Title: CHLRE_12g510650v5, fructose-bisphosphatase, Chlamydomonas reinhardtii

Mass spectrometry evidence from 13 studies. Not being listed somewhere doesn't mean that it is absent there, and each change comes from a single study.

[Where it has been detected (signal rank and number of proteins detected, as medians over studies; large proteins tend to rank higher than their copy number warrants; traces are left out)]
• cultured cells | no. 170 of 2600 (11 studies, middle half 120 to 220)

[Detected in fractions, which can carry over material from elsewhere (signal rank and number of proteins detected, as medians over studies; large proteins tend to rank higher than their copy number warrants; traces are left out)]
• cultured cells, membranes | no. 270 of 1800 (1 study)
• cultured cells, thylakoids | no. 370 of 2200 (1 study)